# Macaca mulatta Isoamyl acetate-hydrolyzing esterase 1 homolog (IAH1)

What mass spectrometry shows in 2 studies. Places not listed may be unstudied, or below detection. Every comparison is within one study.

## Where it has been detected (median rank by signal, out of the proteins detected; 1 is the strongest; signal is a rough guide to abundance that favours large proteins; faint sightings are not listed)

- heart	#700 of 3300 (1 study)
- hypothalamus	#1000 of 6100 (1 study)
- skeletal muscle	#630 of 2000 (1 study)
- lung	#1400 of 6200 (1 study)
- kidney	#1400 of 5900 (1 study)
- uterus	#1300 of 4800 (1 study)
- spleen	#1600 of 6400 (1 study)
- fallopian tube	#1600 of 6400 (1 study)
- hippocampus	#1500 of 5800 (1 study)
- duodenum	#1700 of 5900 (1 study)
- pituitary gland	#1900 of 7200 (1 study)
- liver	#1600 of 4900 (1 study)
- primary visual cortex	#840 of 1200 (1 study)
- entorhinal cortex	#880 of 1300 (1 study)
- carotid artery	#1600 of 4500 (1 study)
- frontal pole	#1900 of 6000 (1 study)
- thymus	#2100 of 6800 (1 study)
- cecum	#2100 of 6500 (1 study)
- aortic arch	#1800 of 4800 (1 study)
- superior temporal gyrus	#2000 of 6000 (1 study)
- pancreas	#2100 of 5300 (1 study)
- adrenal gland	#2400 of 7100 (1 study)
- supramarginal gyrus	#2300 of 6200 (1 study)
- thyroid gland	#2100 of 5000 (1 study)
- femoral vein	#1800 of 3300 (1 study)
- stomach	#2600 of 6600 (1 study)
- femoral artery	#2000 of 3500 (1 study)
- skin of back	#2400 of 5300 (1 study)
- ovary	#2200 of 4400 (1 study)
- ileocecum	#3300 of 5300 (1 study)